== Homo sapiens DBN1 Drebrin (entries 1 to 245 of 1227) ==

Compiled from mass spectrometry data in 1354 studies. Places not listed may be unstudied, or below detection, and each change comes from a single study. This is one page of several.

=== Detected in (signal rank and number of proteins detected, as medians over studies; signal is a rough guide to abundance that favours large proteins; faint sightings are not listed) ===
- pluripotent stem cell-derived neurons: rank 44 of 4100 (1 study)
- iPSC-derived neural cells: rank 110 of 8300 (1 study)
- NLF cells: rank 90 of 3600 (1 study)
- NBL-S cells: rank 98 of 3900 (1 study)
- medulloblastoma: rank 140 of 7700 (2 studies, 110 to 170)
- double-positive cells: rank 140 of 5800 (1 study)
- iPSC-derived astrocytes (Homo sapiens with JC polyomavirus): rank 160 of 7600 (1 study)
- iPSC-derived cortical neurons: rank 130 of 5500 (2 studies, 130 to 140)
- HFFF2 cells: rank 160 of 6700 (1 study)
- lentoid bodies: rank 180 of 8700 (1 study)
- medulloblastoma tumor: rank 180 of 8300 (1 study)
- frontal lobe: rank 110 of 3000 (1 study)
- neurons: rank 160 of 5800 (1 study)
- striatum: rank 61 of 840 (1 study)
- hESC-derived organoids: rank 180 of 7200 (1 study)
- iPSC-derived neurons: rank 180 of 6800 (6 studies, 67 to 320)
- CA1 region of hippocampus: rank 160 of 5300 (1 study)
- iPSC-derived neuronal cells: rank 190 of 7600 (1 study)
- cortical plate: rank 110 of 2600 (1 study)
- SK-N-SH cells: rank 130 of 3300 (1 study)
- SK-N-SH cells (Homo sapiens with Severe acute respiratory syndrome coronavirus 2): rank 150 of 4600 (1 study)
- subplate: rank 66 of 830 (1 study)
- ERα-CALUX cells: rank 160 of 4700 (1 study)
- A1847 cells: rank 160 of 4400 (1 study)
- HMC3 cells: rank 220 of 8100 (2 studies, 120 to 310)
- iPSC-derived myoblasts: rank 180 of 5700 (1 study)
- induced neurons: rank 190 of 5900 (5 studies, 92 to 410)
- lateral ganglionic eminence: rank 69 of 770 (1 study)
- hippocampal graft (Homo sapiens with Mus musculus): rank 220 of 7600 (1 study)
- astrocytes (Homo sapiens with Human immunodeficiency virus 1 with Severe acute respiratory syndrome coronavirus 2): rank 190 of 5600 (1 study)
- cerebellar white matter: rank 76 of 890 (1 study)
- dental pulp stem cells: rank 170 of 4400 (1 study)
- SK-N-BE(2) cells (Homo sapiens with Human alphaherpesvirus 3): rank 190 of 5600 (1 study)
- differentiated neural progenitor cells: rank 200 of 5900 (1 study)
- astrocytes (Homo sapiens with Severe acute respiratory syndrome coronavirus 2): rank 200 of 5600 (1 study)
- embryoid bodies: rank 220 of 7200 (1 study)
- cortical organoids: rank 190 of 4800 (5 studies, 91 to 230)
- myoblasts (Homo sapiens with Zika virus): rank 160 of 3300 (1 study)
- HK-2 cells (Homo sapiens with Severe acute respiratory syndrome coronavirus 2): rank 180 of 4300 (1 study)
- neural stem cell spheroids: rank 140 of 2600 (1 study)
- OVCAR-3 cells: rank 240 of 7300 (3 studies, 190 to 400)
- iPSC-derived skeletal muscle cells: rank 95 of 1200 (1 study)
- SK-N-SH cells (Homo sapiens with Japanese encephalitis virus): rank 160 of 3200 (1 study)
- neural stem cells: rank 260 of 8400 (2 studies, 230 to 280)
- 1411H cells: rank 130 of 2100 (1 study)
- dorsal subventricular zone: rank 79 of 770 (1 study)
- bronchial epithelial cells (Homo sapiens with Severe acute respiratory syndrome coronavirus 2): rank 220 of 5400 (1 study)
- SK-N-SH cells (Homo sapiens with West Nile virus): rank 170 of 3200 (1 study)
- hepatic stellate cells: rank 240 of 6400 (1 study)
- cerebral organoids: rank 230 of 5400 (9 studies, middle half 160 to 320)
- neuroepithelial stem cells: rank 180 of 3200 (1 study)
- Huh7 cells (Homo sapiens with MERS coronavirus): rank 280 of 6900 (1 study)
- MRC-5 cells (Homo sapiens with Simian adenovirus Y25 with Severe acute respiratory syndrome coronavirus 2): rank 260 of 5900 (1 study)
- bronchial epithelial cells (Homo sapiens with Severe acute respiratory syndrome-related coronavirus): rank 250 of 5400 (1 study)
- TIG-3 cells: rank 280 of 6700 (1 study)
- perirhinal cortex: rank 240 of 4900 (1 study)
- SH-SY5Y cells: rank 290 of 7100 (16 studies, middle half 210 to 320)
- skeletal muscle organoids: rank 100 of 920 (1 study)
- iPSC-derived podocytes: rank 200 of 3400 (1 study)
- fibroblasts (Homo sapiens with Human betaherpesvirus 5): rank 290 of 6900 (1 study)
- low-grade serous ovarian cancer cells: rank 200 of 3400 (1 study)
- H9 embryonic stem cells: rank 240 of 4600 (1 study)
- NT2 cells: rank 270 of 6100 (2 studies, 200 to 350)
- KBM-7 cells: rank 300 of 7500 (1 study)
- NB1 cells: rank 320 of 8300 (2 studies)
- KYSE-270 cells: rank 320 of 8300 (1 study)
- pluripotent stem cells: rank 270 of 5600 (1 study)
- hTERT RPE-1 cells: rank 300 of 7100 (3 studies, 180 to 380)
- embryonic stem cells: rank 300 of 7100 (6 studies, 190 to 670)
- brain organoids (Homo sapiens with Oropouche virus): rank 260 of 5200 (1 study)
- LGG275 astrocytoma cells: rank 260 of 5300 (1 study)
- Huh7 cells (Homo sapiens with SARS coronavirus): rank 290 of 6500 (1 study)
- induced pluripotent stem cells: rank 300 of 7000 (20 studies, middle half 230 to 390)
- C-28/I2 cells: rank 220 of 3800 (1 study)
- mesenchymal stem cells: rank 250 of 4800 (4 studies, 210 to 540)
- RS4;11 cells: rank 280 of 5800 (1 study)
- entorhinal cortex: rank 250 of 4800 (1 study)
- midbrain organoids: rank 250 of 4400 (2 studies, 70 to 420)
- LUHMES cells: rank 260 of 4700 (2 studies, 190 to 320)
- Huh7 cells: rank 300 of 6500 (14 studies, middle half 250 to 480)
- meibomian gland carcinoma cells: rank 230 of 3800 (1 study)
- skin fibroblasts: rank 230 of 3800 (9 studies, middle half 130 to 340)
- cortical neurons: rank 180 of 2200 (1 study)
- Huh7 cells (Homo sapiens with Severe acute respiratory syndrome coronavirus 2): rank 290 of 5900 (2 studies, 220 to 370)
- WPMY-1 cells: rank 210 of 3100 (1 study)
- Ewing sarcoma xenograft tumors (Homo sapiens with Mus musculus): rank 290 of 5600 (1 study)
- proximal tubular epithelial cells: rank 310 of 6400 (1 study)
- kidney tubular epithelial cells: rank 370 of 9200 (1 study)
- neural progenitor cells: rank 240 of 4000 (6 studies, 86 to 340)
- medial ganglionic eminence: rank 110 of 760 (1 study)
- IMR-32 cells: rank 220 of 3200 (1 study)
- H4 cells: rank 280 of 5100 (1 study)
- Hep3B2.1-7 cells: rank 320 of 6600 (1 study)
- lung endothelial cells: rank 370 of 8500 (1 study)
- amniotic fluid cells: rank 210 of 2700 (1 study)
- dermal lymphatic endothelial cells: rank 280 of 4600 (1 study)
- spinal cord: rank 120 of 820 (1 study)
- DKFZ-BT66 cells: rank 320 of 5700 (1 study)
- adipose-derived stem cells: rank 230 of 3100 (1 study)
- CuFi-5 cells: rank 260 of 3700 (1 study)
- iPSC-derived astrocytes: rank 360 of 6800 (4 studies, 280 to 590)
- BT40 cells: rank 300 of 4600 (1 study)
- SK-MEL-147 cells: rank 390 of 8000 (1 study)
- iPSC-derived cardiomyocytes: rank 300 of 4600 (8 studies, middle half 260 to 420)
- AC16 cells (Homo sapiens with Severe acute respiratory syndrome coronavirus 2): rank 300 of 4400 (1 study)
- menstrual blood-derived mesenchymal stem cells: rank 160 of 1300 (1 study)
- OVCAR-8 cells: rank 350 of 6000 (3 studies, 240 to 610)
- OVSAHO cells: rank 320 of 5000 (1 study)
- luminal progenitor cells: rank 350 of 5800 (1 study)
- iPSC-derived midbrain dopaminergic neurons: rank 380 of 6800 (2 studies, 220 to 540)
- GSC456 glioblastoma stem cells: rank 380 of 7000 (1 study)
- cardiac endothelial cells: rank 420 of 8400 (1 study)
- iPSC-derived cardiomyocyte differentiation culture: rank 310 of 4400 (1 study)
- stem cell-derived islets: rank 320 of 4700 (1 study)
- premotor cortex: rank 280 of 3700 (1 study)
- kidney endothelial cells: rank 430 of 8500 (1 study)
- glioma stem cells: rank 390 of 7000 (3 studies, 200 to 540)
- iPS cells: rank 270 of 3400 (5 studies, 220 to 470)
- fibroblasts (Homo sapiens with Murine respirovirus): rank 400 of 7300 (1 study)
- blood outgrowth endothelial cells: rank 430 of 8300 (1 study)
- BJ-5ta cells: rank 380 of 6400 (1 study)
- Patu-T cells: rank 250 of 2800 (1 study)
- MRC-5 cells: rank 280 of 3500 (3 studies, 280 to 360)
- liver sinusoidal endothelial cells: rank 400 of 6800 (1 study)
- WI-38 cells: rank 240 of 2500 (1 study)
- iPSC-derived retinal pigment epithelium: rank 420 of 7600 (1 study)
- blood platelets: rank 240 of 2600 (4 studies, 180 to 1400)
- UT-7 cells: rank 370 of 5900 (1 study)
- brain endothelial cells: rank 450 of 8500 (1 study)
- bone marrow mesenchymal stromal cells: rank 340 of 4800 (2 studies, 320 to 350)
- liver endothelial cells: rank 450 of 8400 (1 study)
- coronary artery endothelial cells: rank 310 of 3900 (4 studies, 210 to 520)
- stem cell-derived cerebral organoids: rank 370 of 5600 (1 study)
- iPSC-derived midbrain progenitor cells: rank 410 of 6700 (1 study)
- IGROV1 cells: rank 370 of 5200 (1 study)
- Expi293F cells: rank 300 of 3400 (1 study)
- lung microvascular endothelial cells: rank 350 of 4600 (1 study)
- platelets: rank 290 of 3100 (7 studies, 140 to 2400)
- NALM-6 cells: rank 470 of 8100 (1 study)
- RCC4 cells: rank 410 of 6300 (1 study)
- cultured breast cell line: rank 440 of 6900 (1 study)
- Calu-3 cells: rank 450 of 7400 (2 studies, 420 to 480)
- MNT-1 cells: rank 400 of 5800 (2 studies, 120 to 680)
- iPSC-derived dopaminergic neurons: rank 500 of 8800 (1 study)
- BeWo b30 cells: rank 340 of 4000 (1 study)
- dermal microvascular endothelial cells: rank 440 of 6700 (2 studies, 390 to 480)
- hippocampus: rank 350 of 4100 (4 studies, 160 to 380)
- brain microvascular endothelial cells: rank 380 of 4900 (5 studies, 310 to 440)
- KURAMOCHI cells: rank 380 of 5100 (1 study)
- HK-2 cells: rank 370 of 4600 (2 studies, 350 to 380)
- fibroblasts: rank 410 of 5700 (6 studies, 220 to 460)
- CHME3 cells: rank 330 of 3800 (1 study)
- HFF-1 cells: rank 370 of 4700 (4 studies, 260 to 470)
- BT12 cells: rank 260 of 2400 (1 study)
- HFF-1 cells (Homo sapiens with Monkeypox virus): rank 300 of 3000 (1 study)
- SK-N-BE(2) cells: rank 440 of 6600 (2 studies, 190 to 700)
- HFFF-TERT fibroblasts (Homo sapiens with Human betaherpesvirus 5): rank 460 of 7000 (2 studies, 330 to 590)
- RD cells: rank 490 of 7700 (2 studies, 400 to 570)
- BE(2)-C cells: rank 410 of 5400 (2 studies, 380 to 440)
- pancreatic stellate cells: rank 280 of 2600 (2 studies, 140 to 430)
- PANC-1 and stellate cell co-culture: rank 260 of 2200 (1 study)
- ECRF24 cells: rank 320 of 3300 (1 study)
- SW480 and SW620 cells: rank 340 of 3700 (1 study)
- aortic endothelial cells: rank 440 of 6100 (2 studies, 430 to 440)
- BLM cells: rank 500 of 7700 (1 study)
- HEL92.1.7 cells: rank 430 of 5800 (1 study)
- KGN cells: rank 360 of 4100 (3 studies, 340 to 1000)
- cancer-associated fibroblasts: rank 470 of 6700 (2 studies, 320 to 620)
- glioblastoma stem cells: rank 310 of 2900 (2 studies, 230 to 400)
- iPSC-derived cardiac cells: rank 480 of 6800 (1 study)
- NIH:OVCAR-3 cells: rank 400 of 4900 (1 study)
- colon cancer cells: rank 450 of 6100 (1 study)
- synovial fibroblasts: rank 370 of 4100 (2 studies, 130 to 610)
- Huh7 cells (Homo sapiens with Zika virus): rank 250 of 1800 (1 study)
- HFF-1 cells (Homo sapiens with Human betaherpesvirus 5): rank 410 of 5100 (1 study)
- CHP-212 cells: rank 260 of 1900 (1 study)
- HFFF-TERT fibroblasts (Homo sapiens with Vaccinia virus): rank 490 of 6900 (2 studies, 340 to 640)
- DKFZ-BT40 cells: rank 440 of 5600 (1 study)
- SU.86.86 cells: rank 530 of 7900 (1 study)
- LX-2 cells: rank 510 of 7300 (2 studies, 480 to 540)
- HFFF-TERT fibroblasts: rank 500 of 6900 (2 studies, 370 to 620)
- HUVEC: rank 470 of 6000 (7 studies, 140 to 920)
- HFFF2 cells (Homo sapiens with Human betaherpesvirus 5): rank 500 of 6800 (1 study)
- Hs 578T cells: rank 450 of 5600 (2 studies, 430 to 470)
- thymus: rank 340 of 3100 (1 study)
- cerebral cortex: rank 420 of 4600 (6 studies, 74 to 1100)
- U2OS cells: rank 430 of 4800 (20 studies, middle half 390 to 640)
- KARPAS-45 cells: rank 360 of 3400 (1 study)
- Huh7 cells (Homo sapiens with Poliovirus): rank 260 of 1800 (1 study)
- Calu-3 cells (Homo sapiens with Severe acute respiratory syndrome coronavirus 2): rank 540 of 7400 (4 studies, 490 to 1400)
- Ewing sarcoma cells: rank 530 of 7300 (1 study)
- osteosarcoma cells: rank 530 of 7100 (1 study)
- Jurkat cells: rank 470 of 5600 (19 studies, middle half 400 to 560)
- endothelial cells: rank 320 of 2700 (2 studies, 300 to 340)
- mesangial cells: rank 520 of 6800 (1 study)
- NCI-H838 cells: rank 350 of 3100 (1 study)
- astrocytes: rank 400 of 4000 (3 studies, 260 to 700)
- MEL202 R625G-DEG cells: rank 570 of 7900 (1 study)
- A2780 cells: rank 500 of 6100 (4 studies, 440 to 2400)
- endothelial colony forming cells: rank 580 of 8300 (1 study)
- MEG-01 cells: rank 560 of 7300 (2 studies, 370 to 750)
- olfactory neuroepithelial cells: rank 350 of 2900 (1 study)
- UPMD2 cells: rank 370 of 3200 (1 study)
- ventricular zone: rank 340 of 2600 (1 study)
- ARPE-19 cells: rank 540 of 6600 (2 studies, 300 to 780)
- RPTEC/TERT1 cells: rank 380 of 3300 (2 studies, 350 to 420)
- BT-549 cells: rank 510 of 5900 (4 studies, 470 to 760)
- aortic smooth muscle cells: rank 490 of 5300 (1 study)
- QH cells: rank 400 of 3500 (1 study)
- trophectoderm stem cells: rank 370 of 3000 (1 study)
- glioblastoma tumor: rank 380 of 3100 (1 study)
- OV81.2 cells: rank 580 of 7200 (1 study)
- NT2-D1 cells: rank 480 of 4800 (1 study)
- ChiPS4 cells: rank 420 of 3900 (1 study)
- dorsolateral prefrontal cortex: rank 370 of 2800 (1 study)
- kidney organoids: rank 430 of 3800 (2 studies, 170 to 690)
- RH36 cells: rank 450 of 4300 (1 study)
- bone marrow mesenchymal stem cells: rank 520 of 5500 (2 studies, 500 to 540)
- SUIT-2.028 cells: rank 290 of 1700 (1 study)
- HPNE cells: rank 490 of 4900 (1 study)
- MD55A3 cells: rank 620 of 7700 (1 study)
- umbilical vein endothelial cells: rank 450 of 4100 (6 studies, 270 to 940)
- TT cells: rank 640 of 8100 (1 study)
- HCT116 cells: rank 510 of 5100 (34 studies, middle half 400 to 810)
- giant cell tumor of bone cells: rank 600 of 7000 (1 study)
- MOLT-4 cells: rank 540 of 5600 (2 studies, 240 to 830)
- tumor pericytes: rank 540 of 5600 (1 study)
- differentiated neurons: rank 410 of 3200 (1 study)
- 1321N1 cells: rank 750 of 11000 (1 study)
- HEK293 Flp-In cells: rank 670 of 8400 (1 study)
- RERF-LC-KJ cells: rank 420 of 3300 (1 study)
- Panc-1 cells: rank 530 of 5300 (9 studies, middle half 410 to 670)
- HAP1 cells: rank 610 of 7000 (12 studies, middle half 390 to 700)
- CHLA-266 cells: rank 380 of 2700 (1 study)
- renal proximal tubular epithelial cells: rank 640 of 7500 (1 study)
- differentiated SH-SY5Y cells: rank 270 of 1300 (1 study)
- HMEC-1 cells: rank 430 of 3300 (1 study)
- PC-3 and PC-3M cells: rank 380 of 2600 (1 study)
- IMR-90 cells: rank 640 of 7500 (1 study)
- SEM cells: rank 680 of 8100 (1 study)
- ReN-derived astrocytes: rank 360 of 2300 (1 study)
- SNU-C5 cells (Homo sapiens with Escherichia coli): rank 720 of 9100 (1 study)
- neuroblastoma cells: rank 390 of 2700 (2 studies, 340 to 440)
- naive pluripotent stem cells: rank 500 of 4300 (1 study)
- SNU-C5 cells: rank 690 of 8000 (1 study)